tubulin beta-4B chain (XP_003122400.2) in Sus scrofa

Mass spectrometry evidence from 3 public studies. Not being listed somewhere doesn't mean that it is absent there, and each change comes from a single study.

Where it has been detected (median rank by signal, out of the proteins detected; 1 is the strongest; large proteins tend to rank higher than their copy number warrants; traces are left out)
- muscle satellite cells — rank 11 of 2700 (1 study)
- skeletal muscle (thigh) — rank 54 of 1700 (1 study)
- skeletal muscle (upper arm) — rank 54 of 1600 (1 study)
- heart — rank 84 of 1300 (2 studies, 57 to 110)
- skeletal muscle — rank 120 of 1800 (2 studies, 56 to 180)
- triceps brachii muscle — rank 180 of 950 (1 study)
- biceps femoris muscle — rank 180 of 910 (1 study)

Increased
- skeletal muscle of domestic pigs; DMD exon 52 deletion vs wild type, 4 months old: 1.8-fold (n=4)
- skeletal muscle of domestic pigs; DMD exon 52 deletion vs wild type, older than 6 months: 1.8-fold (n=2)